SAOUHSC_01810 (NADP-dependent malic enzyme, putative) in Staphylococcus aureus

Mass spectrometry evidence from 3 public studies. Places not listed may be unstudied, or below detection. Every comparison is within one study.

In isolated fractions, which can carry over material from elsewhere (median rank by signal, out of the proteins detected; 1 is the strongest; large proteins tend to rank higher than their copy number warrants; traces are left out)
cultured cells, cell surface; no. 180 of 750 (1 study)
cultured cells, culture medium; no. 180 of 590 (1 study)

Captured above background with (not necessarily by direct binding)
activity-based probe pull-downs from Staphylococcus aureus cells | ABP2 probe (5 uM) vs DMSO | 2.3× (n=3)

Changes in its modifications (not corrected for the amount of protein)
S216 phosphorylation (Q2FXM5): Staphylococcus aureus cultures exposed to acidic DMEM | stp deletion vs wild type | quantified only in wild type (n=4)